orf19.12012, Transcription elongation factor, Candida albicans

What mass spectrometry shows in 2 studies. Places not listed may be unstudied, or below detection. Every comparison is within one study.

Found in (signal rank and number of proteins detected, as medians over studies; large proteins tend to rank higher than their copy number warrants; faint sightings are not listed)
- cultured cells	rank 1200 of 3300 (1 study)
- bone marrow-derived macrophages (Mus musculus with Candida albicans)	rank 4300 of 9300 (1 study)

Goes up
- Spider medium vs YNB minimal medium, in Candida albicans SC5314 cells: 2.4-fold (n=4)